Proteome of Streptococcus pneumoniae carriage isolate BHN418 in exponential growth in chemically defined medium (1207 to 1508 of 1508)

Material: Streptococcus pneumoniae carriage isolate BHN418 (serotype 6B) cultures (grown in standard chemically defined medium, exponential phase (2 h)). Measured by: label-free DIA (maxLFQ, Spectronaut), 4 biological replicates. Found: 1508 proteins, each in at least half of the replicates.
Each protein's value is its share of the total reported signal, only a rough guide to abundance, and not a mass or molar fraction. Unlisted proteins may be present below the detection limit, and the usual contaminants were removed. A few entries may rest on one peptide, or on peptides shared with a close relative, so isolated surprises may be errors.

1207. BHN100_00727 – Sugar phosphatase YbiV: 27 ppm
1208. BHN418_01271 – hypothetical protein: 27 ppm
1209. BHN100_01880 – hypothetical protein: 27 ppm
1210. BHN100_01892 – hypothetical protein: 26 ppm
1211. BHN100_01138 – hypothetical protein: 26 ppm
1212. BHN100_01741 – putative ABC transporter ATP-binding protein YknY: 26 ppm
1213. BHN100_00361 – Response regulator protein GraR: 26 ppm
1214. BHN100_01389 – PTS system trehalose-specific EIIBC component: 26 ppm
1215. BHN100_01432 – Orotidine 5'-phosphate decarboxylase: 26 ppm
1216. BHN100_00844 – Plasmin and fibronectin-binding protein A: 26 ppm
1217. BHN100_01929 – PTS system sorbose-specific EIIB component: 26 ppm
1218. BHN418_00371 – hypothetical protein: 26 ppm
1219. BHN100_01280 – Ribosomal RNA small subunit methyltransferase A: 26 ppm
1220. BHN100_00331 – Lipoprotein LipO: 25 ppm
1221. BHN100_00252 – Thiamine-phosphate synthase: 25 ppm
1222. BHN100_00068 – hypothetical protein: 25 ppm
1223. BHN100_01233 – L-fuculose phosphate aldolase: 25 ppm
1224. BHN100_00322 – hypothetical protein: 25 ppm
1225. BHN100_01262 – Transcriptional regulatory protein DesR: 25 ppm
1226. BHN100_01385 – Multidrug efflux system ATP-binding protein: 25 ppm
1227. BHN100_00755 – tRNA 5-hydroxyuridine methyltransferase: 25 ppm
1228. BHN100_00655 – Beta-N-acetylhexosaminidase: 25 ppm
1229. BHN100_00920 – hypothetical protein: 24 ppm
1230. BHN100_01083 – hypothetical protein: 24 ppm
1231. BHN100_00922 – Ribonuclease P protein component: 24 ppm
1232. BHN100_00360 – Sensor histidine kinase GraS: 24 ppm
1233. BHN100_01390 – Sucrose-6-phosphate hydrolase: 24 ppm
1234. BHN100_01869 – Pullulanase: 24 ppm
1235. BHN100_00946 – putative nicotinate-nucleotide pyrophosphorylase [carboxylating]: 24 ppm
1236. BHN100_00817 – hypothetical protein: 24 ppm
1237. BHN100_01453 – putative response regulatory protein: 24 ppm
1238. BHN418_00817 – hypothetical protein: 23 ppm
1239. BHN100_00751 – Putative phosphoserine phosphatase 2: 23 ppm
1240. BHN100_00802 – Glutamate racemase: 23 ppm
1241. BHN100_00166 – CCA-adding enzyme: 23 ppm
1242. BHN100_01796 – Transcription antiterminator LicT: 23 ppm
1243. BHN100_01890 – L-serine dehydratase, beta chain: 23 ppm
1244. BHN100_00259 – UvrABC system protein C: 23 ppm
1245. BHN100_01026 – HTH-type transcriptional regulator RpiR: 22 ppm
1246. BHN100_01783 – Pantothenic acid transporter PanT: 22 ppm
1247. BHN100_00275 – hypothetical protein: 22 ppm
1248. BHN100_01883 – hypothetical protein: 21 ppm
1249. BHN418_00886 – hypothetical protein: 21 ppm
1250. BHN100_01403 – Primosomal protein N': 21 ppm
1251. BHN100_00500 – hypothetical protein: 21 ppm
1252. BHN100_00978 – hypothetical protein: 21 ppm
1253. BHN100_02036 – hypothetical protein: 21 ppm
1254. BHN100_00140 – V-type sodium ATPase subunit B: 21 ppm
1255. BHN100_01372 – hypothetical protein: 21 ppm
1256. BHN100_01058 – Autolysin: 21 ppm
1257. BHN418_01690 – hypothetical protein: 21 ppm
1258. BHN100_00966 – L-2,4-diaminobutyrate decarboxylase: 21 ppm
1259. BHN100_01798 – PTS system lactose-specific EIICB component: 21 ppm
1260. BHN100_01528 – PTS system oligo-beta-mannoside-specific EIIB component: 21 ppm
1261. BHN100_01462 – Riboflavin synthase: 21 ppm
1262. BHN100_00642 – Adenosyl-chloride synthase: 21 ppm
1263. BHN100_01365 – Alanine racemase: 20 ppm
1264. BHN100_01378 – Primosomal protein DnaI: 20 ppm
1265. BHN100_00942 – 6-phospho-beta-glucosidase GmuD: 20 ppm
1266. BHN100_02060 – Phosphate-binding protein PstS 2: 20 ppm
1267. BHN100_01731 – DNA polymerase III subunit alpha: 20 ppm
1268. BHN100_00231 – Methionine--tRNA ligase: 20 ppm
1269. BHN100_01872 – Histidine protein kinase SaeS: 20 ppm
1270. BHN100_01745 – Endo-alpha-N-acetylgalactosaminidase: 20 ppm
1271. BHN100_00517 – hypothetical protein: 20 ppm
1272. BHN100_00456 – Regulatory protein Spx: 20 ppm
1273. BHN100_00362 – hypothetical protein: 20 ppm
1274. BHN100_01484 – hypothetical protein: 20 ppm
1275. BHN100_01881 – hypothetical protein: 20 ppm
1276. BHN418_01329 – PTS system lactose-specific EIICB component: 19 ppm
1277. BHN100_01878 – hypothetical protein: 19 ppm
1278. BHN100_01747 – hypothetical protein: 19 ppm
1279. BHN100_00662 – Multidrug resistance ABC transporter ATP-binding and permease protein: 19 ppm
1280. BHN100_01067 – hypothetical protein: 19 ppm
1281. BHN418_01994 – hypothetical protein: 19 ppm
1282. BHN100_01217 – Arginine deiminase: 19 ppm
1283. BHN418_02012 – hypothetical protein: 19 ppm
1284. BHN100_00342 – hypothetical protein: 19 ppm
1285. BHN100_00383 – hypothetical protein: 19 ppm
1286. BHN100_01360 – Sialidase A: 18 ppm
1287. BHN100_01547 – N-acetylglucosaminyldiphosphoundecaprenol N-acetyl-beta-D-mannosaminyltransferase: 18 ppm
1288. BHN100_01441 – hypothetical protein: 18 ppm
1289. BHN100_00222 – hypothetical protein: 18 ppm
1290. BHN100_00114 – Adaptive-response sensory-kinase SasA: 18 ppm
1291. BHN100_01013 – Bacitracin export permease protein BceB: 18 ppm
1292. BHN100_00846 – hypothetical protein: 18 ppm
1293. BHN100_00567 – hypothetical protein: 18 ppm
1294. BHN418_00615 – Sorbitol dehydrogenase: 18 ppm
1295. BHN100_00300 – Immunoglobulin A1 protease: 18 ppm
1296. BHN100_01482 – Anaerobic ribonucleoside-triphosphate reductase: 18 ppm
1297. BHN100_00856 – Anthranilate phosphoribosyltransferase: 18 ppm
1298. BHN100_01329 – Uridine kinase: 18 ppm
1299. BHN100_00044 – hypothetical protein: 18 ppm
1300. BHN100_00242 – ABC transporter ATP-binding protein NatA: 18 ppm
1301. BHN100_01926 – Beta-N-acetylhexosaminidase: 17 ppm
1302. BHN100_01637 – hypothetical protein: 17 ppm
1303. BHN100_00963 – hypothetical protein: 17 ppm
1304. BHN100_01983 – Sensor histidine kinase LiaS: 17 ppm
1305. BHN100_01379 – hypothetical protein: 17 ppm
1306. BHN100_01165 – hypothetical protein: 17 ppm
1307. BHN100_00621 – ABC-type transporter ATP-binding protein EcsA: 17 ppm
1308. BHN418_00879 – hypothetical protein: 17 ppm
1309. BHN100_01398 – Inner membrane protein YjjP: 17 ppm
1310. BHN100_00356 – hypothetical protein: 16 ppm
1311. BHN100_00017 – Putative endo-beta-N-acetylglucosaminidase: 16 ppm
1312. BHN100_00290 – Ribosomal RNA small subunit methyltransferase H: 16 ppm
1313. BHN100_00232 – Chloramphenicol acetyltransferase: 16 ppm
1314. BHN100_00284 – Beta-galactosidase: 16 ppm
1315. BHN100_00193 – Immunoglobulin A1 protease: 16 ppm
1316. BHN100_00141 – V-type sodium ATPase catalytic subunit A: 15 ppm
1317. BHN100_01157 – Putative endo-beta-N-acetylglucosaminidase: 15 ppm
1318. BHN100_00808 – Segregation and condensation protein B: 15 ppm
1319. BHN418_00298 – hypothetical protein: 15 ppm
1320. BHN100_01424 – hypothetical protein: 15 ppm
1321. BHN100_01219 – Carbamate kinase 1: 15 ppm
1322. BHN100_00478 – putative protease YdcP: 15 ppm
1323. BHN100_00473 – hypothetical protein: 15 ppm
1324. BHN100_00102 – GTP pyrophosphokinase YjbM: 15 ppm
1325. BHN100_00635 – Lichenan permease IIC component: 15 ppm
1326. BHN418_00352 – Coenzyme A biosynthesis bifunctional protein CoaBC: 15 ppm
1327. BHN100_01309 – hypothetical protein: 15 ppm
1328. BHN100_01473 – hypothetical protein: 15 ppm
1329. BHN100_00206 – hypothetical protein: 15 ppm
1330. BHN100_01221 – Putative dipeptidase: 15 ppm
1331. BHN100_00138 – 23S rRNA (uracil-C(5))-methyltransferase RlmCD: 15 ppm
1332. BHN100_01749 – hypothetical protein: 15 ppm
1333. BHN100_00720 – L-cystine import ATP-binding protein TcyC: 15 ppm
1334. BHN100_00088 – Multiple sugar-binding protein: 14 ppm
1335. BHN100_01364 – ATP-dependent DNA helicase RecG: 14 ppm
1336. BHN100_00303 – Putative endo-beta-N-acetylglucosaminidase: 14 ppm
1337. BHN100_00514 – Uracil permease: 14 ppm
1338. BHN100_02062 – hypothetical protein: 14 ppm
1339. BHN100_01612 – DNA replication protein DnaC: 14 ppm
1340. BHN100_00330 – Sucrose-6-phosphate hydrolase: 14 ppm
1341. BHN100_01224 – Alcohol dehydrogenase 2: 14 ppm
1342. BHN100_01814 – 1,4-alpha-glucan branching enzyme GlgB: 14 ppm
1343. BHN100_02017 – Transcription antitermination protein NusB: 14 ppm
1344. BHN100_00520 – hypothetical protein: 13 ppm
1345. BHN100_00139 – V-type sodium ATPase subunit D: 13 ppm
1346. BHN100_01736 – hypothetical protein: 13 ppm
1347. BHN100_01780 – NADH pyrophosphatase: 13 ppm
1348. BHN100_00268 – hypothetical protein: 13 ppm
1349. BHN100_01839 – hypothetical protein: 13 ppm
1350. BHN100_00510 – putative ABC transporter ATP-binding protein YheS: 13 ppm
1351. BHN100_00634 – N-acetylglucosamine repressor: 12 ppm
1352. BHN100_01536 – Holliday junction ATP-dependent DNA helicase RuvB: 12 ppm
1353. BHN100_01598 – hypothetical protein: 12 ppm
1354. BHN100_00556 – 3-beta-hydroxycholanate 3-dehydrogenase (NAD(+)) 2: 12 ppm
1355. BHN100_01357 – hypothetical protein: 12 ppm
1356. BHN100_01051 – Ascorbate-specific PTS system EIIC component: 12 ppm
1357. BHN100_00445 – HTH-type transcriptional regulatory protein GabR: 12 ppm
1358. BHN100_00215 – Glycine betaine/proline betaine transport system ATP-binding protein ProV: 12 ppm
1359. BHN100_01460 – 6,7-dimethyl-8-ribityllumazine synthase: 12 ppm
1360. BHN418_01294 – hypothetical protein: 12 ppm
1361. BHN100_01347 – Toxin-antitoxin biofilm protein TabA: 12 ppm
1362. BHN100_01201 – Ferrochelatase: 11 ppm
1363. BHN100_00861 – hypothetical protein: 11 ppm
1364. BHN100_00376 – hypothetical protein: 11 ppm
1365. BHN100_00372 – Manganese import ATP-binding protein ScaC: 11 ppm
1366. BHN100_01535 – PanD maturation factor: 11 ppm
1367. BHN100_01656 – Aminopyrimidine aminohydrolase: 11 ppm
1368. BHN100_01882 – hypothetical protein: 11 ppm
1369. BHN100_00047 – Unsaturated chondroitin disaccharide hydrolase: 11 ppm
1370. BHN100_01343 – Beta-glucoside kinase: 11 ppm
1371. BHN418_01828 – UDP-N-acetylglucosamine--peptide N-acetylglucosaminyltransferase stabilizing protein GtfB: 11 ppm
1372. BHN100_01193 – 2-hydroxymuconate tautomerase: 11 ppm
1373. BHN100_00043 – 2-dehydro-3-deoxygluconokinase: 10 ppm
1374. BHN100_00666 – hypothetical protein: 10 ppm
1375. BHN100_01075 – hypothetical protein: 10 ppm
1376. BHN100_01185 – hypothetical protein: 10 ppm
1377. BHN100_01691 – Maltose 6'-phosphate phosphatase: 10 ppm
1378. BHN100_00016 – Autolysin: 9.9 ppm
1379. BHN100_00463 – Phosphatidylglycerol--prolipoprotein diacylglyceryl transferase: 9.8 ppm
1380. BHN100_01053 – hypothetical protein: 9.8 ppm
1381. BHN100_01049 – Apulose-4-phosphate transketolase subunit B: 9.7 ppm
1382. BHN100_00832 – hypothetical protein: 9.6 ppm
1383. BHN100_00234 – hypothetical protein: 9.5 ppm
1384. BHN100_01631 – hypothetical protein: 9.5 ppm
1385. BHN100_01066 – Sialidase B: 9.3 ppm
1386. BHN100_01062 – hypothetical protein: 9.2 ppm
1387. BHN100_00867 – hypothetical protein: 9.1 ppm
1388. BHN100_00736 – Spermidine/putrescine import ATP-binding protein PotA: 9.1 ppm
1389. BHN100_01030 – Putative glutamine amidotransferase: 8.9 ppm
1390. BHN100_00036 – hypothetical protein: 8.8 ppm
1391. BHN100_00771 – Dihydroorotate dehydrogenase B (NAD(+)), electron transfer subunit: 8.6 ppm
1392. BHN100_00626 – Sensor protein CitS: 8.5 ppm
1393. BHN100_00568 – hypothetical protein: 8.3 ppm
1394. BHN100_00110 – Peptidoglycan glycosyltransferase RodA: 8.1 ppm
1395. BHN100_00279 – hypothetical protein: 8.1 ppm
1396. BHN100_01618 – hypothetical protein: 7.6 ppm
1397. BHN100_01000 – Lipid II isoglutaminyl synthase (glutamine-hydrolyzing) subunit GatD: 7.6 ppm
1398. BHN100_01931 – PTS system mannose-specific EIID component: 7.5 ppm
1399. BHN100_01063 – hypothetical protein: 7.3 ppm
1400. BHN418_01777 – hypothetical protein: 7.2 ppm
1401. BHN100_00842 – UDP-glucose:undecaprenyl-phosphate glucose-1-phosphate transferase: 7.2 ppm
1402. BHN100_01111 – hypothetical protein: 7.2 ppm
1403. BHN100_00814 – Petrobactin import system permease protein YclN: 7 ppm
1404. BHN100_02083 – Immunoglobulin A1 protease: 6.9 ppm
1405. BHN418_01038 – hypothetical protein: 6.9 ppm
1406. BHN100_00001 – Serine recombinase PinR: 6.9 ppm
1407. BHN100_01265 – L-asparaginase 2: 6.8 ppm
1408. BHN418_00500 – hypothetical protein: 6.8 ppm
1409. BHN100_01928 – Beta-galactosidase: 6.7 ppm
1410. BHN100_01534 – Putative ribosomal N-acetyltransferase YdaF: 6.6 ppm
1411. BHN100_00400 – hypothetical protein: 6.5 ppm
1412. BHN100_00827 – HTH-type transcriptional regulator LacR: 6.5 ppm
1413. BHN100_01899 – Lactococcin-G-processing and transport ATP-binding protein LagD: 6.4 ppm
1414. BHN100_01782 – Niacin transporter NiaX: 6.4 ppm
1415. BHN418_01251 – hypothetical protein: 6.4 ppm
1416. BHN100_00994 – Aryl-phospho-beta-D-glucosidase BglH: 6.3 ppm
1417. BHN100_00759 – SsrA-binding protein: 6.2 ppm
1418. BHN100_01452 – putative sensor-like histidine kinase: 6.1 ppm
1419. BHN100_01546 – hypothetical protein: 6 ppm
1420. BHN100_01871 – Response regulator SaeR: 6 ppm
1421. BHN100_00661 – Multidrug resistance ABC transporter ATP-binding/permease protein BmrA: 5.9 ppm
1422. BHN100_01540 – hypothetical protein: 5.8 ppm
1423. BHN100_01939 – Purine nucleoside phosphorylase DeoD-type: 5.6 ppm
1424. BHN100_02064 – Phosphate-specific transport system accessory protein PhoU: 5.5 ppm
1425. BHN100_01225 – L-fucose isomerase: 5.3 ppm
1426. BHN100_00281 – hypothetical protein: 5.2 ppm
1427. BHN100_00964 – Acyl carrier protein: 5 ppm
1428. BHN100_00097 – putative siderophore transport system ATP-binding protein YusV: 4.8 ppm
1429. BHN100_00258 – hypothetical protein: 4.8 ppm
1430. BHN100_00649 – hypothetical protein: 4.8 ppm
1431. BHN100_01549 – Tyrosine-protein kinase CpsD: 4.7 ppm
1432. BHN100_00474 – hypothetical protein: 4.7 ppm
1433. BHN100_01227 – hypothetical protein: 4.7 ppm
1434. BHN100_01900 – hypothetical protein: 4.7 ppm
1435. BHN100_00770 – Dihydroorotate dehydrogenase B (NAD(+)), catalytic subunit: 4.6 ppm
1436. BHN100_00831 – Type-2 restriction enzyme DpnI: 4.5 ppm
1437. BHN100_01659 – Thiamine-phosphate synthase: 4.5 ppm
1438. BHN100_01336 – hypothetical protein: 4.5 ppm
1439. BHN100_00233 – hypothetical protein: 4.5 ppm
1440. BHN100_02031 – hypothetical protein: 4.4 ppm
1441. BHN100_00019 – DNA replication and repair protein RecF: 4.3 ppm
1442. BHN418_01089 – Acetyltransferase: 4.2 ppm
1443. BHN100_00282 – PTS system galactitol-specific EIIC component: 4.1 ppm
1444. BHN100_01752 – Arginine regulator: 4.1 ppm
1445. BHN100_00788 – hypothetical protein: 3.8 ppm
1446. BHN100_01609 – hypothetical protein: 3.7 ppm
1447. BHN100_01228 – PTS system mannose-specific EIID component: 3.6 ppm
1448. BHN100_01384 – putative protein YhaP: 3.6 ppm
1449. BHN100_02044 – hypothetical protein: 3.6 ppm
1450. BHN100_01797 – PTS system lactose-specific EIIA component: 3.6 ppm
1451. BHN100_00354 – hypothetical protein: 3.5 ppm
1452. BHN100_00799 – hypothetical protein: 3.4 ppm
1453. BHN100_01216 – hypothetical protein: 3.3 ppm
1454. BHN418_01165 – putative siderophore transport system permease protein YfhA: 3.3 ppm
1455. BHN100_01529 – Lichenan permease IIC component: 3.2 ppm
1456. BHN100_00558 – Phosphoenolpyruvate-dependent phosphotransferase system: 3.2 ppm
1457. BHN100_01275 – hypothetical protein: 3.2 ppm
1458. BHN100_00776 – hypothetical protein: 3.1 ppm
1459. BHN100_00378 – hypothetical protein: 3.1 ppm
1460. BHN100_00582 – ADP-dependent (S)-NAD(P)H-hydrate dehydratase: 3 ppm
1461. BHN100_00085 – Sucrose phosphorylase: 2.9 ppm
1462. BHN100_01055 – hypothetical protein: 2.8 ppm
1463. BHN100_00668 – hypothetical protein: 2.8 ppm
1464. BHN100_00542 – hypothetical protein: 2.4 ppm
1465. BHN100_00749 – hypothetical protein: 2.4 ppm
1466. BHN100_01906 – hypothetical protein: 2.3 ppm
1467. BHN100_02078 – 23S rRNA (guanine(745)-N(1))-methyltransferase: 2 ppm
1468. BHN100_01884 – hypothetical protein: 2 ppm
1469. BHN100_01623 – hypothetical protein: 2 ppm
1470. BHN100_00789 – hypothetical protein: 1.9 ppm
1471. BHN100_00965 – hypothetical protein: 1.8 ppm
1472. BHN100_00959 – Phospho-N-acetylmuramoyl-pentapeptide-transferase: 1.7 ppm
1473. BHN100_00704 – hypothetical protein: 1.6 ppm
1474. BHN100_00012 – Toxin PezT: 1.6 ppm
1475. BHN100_00941 – Lichenan permease IIC component: 1.5 ppm
1476. BHN100_00482 – Regulatory protein PchR: 1.5 ppm
1477. BHN100_00076 – DNA repair protein RecO: 1.4 ppm
1478. BHN418_00116 – hypothetical protein: 1.4 ppm
1479. BHN100_00862 – hypothetical protein: 1.1 ppm
1480. BHN100_01353 – putative oxidoreductase YjhC: 1 ppm
1481. BHN100_00546 – hypothetical protein: 0.99 ppm
1482. BHN100_00188 – hypothetical protein: 0.94 ppm
1483. BHN100_00869 – PTS system cellobiose-specific EIIA component: 0.9 ppm
1484. BHN100_01442 – hypothetical protein: 0.9 ppm
1485. BHN100_01902 – hypothetical protein: 0.9 ppm
1486. BHN100_01261 – Sensor histidine kinase DesK: 0.86 ppm
1487. BHN100_01220 – hypothetical protein: 0.86 ppm
1488. BHN100_00057 – hypothetical protein: 0.77 ppm
1489. BHN418_01025 – hypothetical protein: 0.76 ppm
1490. BHN100_01599 – hypothetical protein: 0.76 ppm
1491. BHN100_01458 – putative HTH-type transcriptional regulator: 0.74 ppm
1492. BHN100_01061 – V-type sodium ATPase subunit K: 0.66 ppm
1493. BHN100_00777 – ABC transporter ATP-binding protein NatA: 0.63 ppm
1494. BHN100_01123 – hypothetical protein: 0.52 ppm
1495. BHN100_02046 – hypothetical protein: 0.47 ppm
1496. BHN100_01407 – Toxin YoeB: 0.45 ppm
1497. BHN418_00286 – Argininosuccinate synthase: 0.42 ppm
1498. BHN100_01823 – hypothetical protein: 0.36 ppm
1499. BHN100_00033 – hypothetical protein: 0.32 ppm
1500. BHN100_01590 – hypothetical protein: 0.3 ppm
1501. BHN418_01293 – hypothetical protein: 0.26 ppm
1502. BHN100_01673 – 8-oxo-dGTP diphosphatase: 0.25 ppm
1503. BHN100_00131 – hypothetical protein: 0.24 ppm
1504. BHN100_00640 – Trk system potassium uptake protein TrkG: 0.2 ppm
1505. BHN100_00675 – ATP synthase subunit a: 0.15 ppm
1506. BHN100_01617 – hypothetical protein: 0.096 ppm
1507. BHN100_00291 – hypothetical protein: 0.079 ppm
1508. BHN100_01632 – hypothetical protein: 0.043 ppm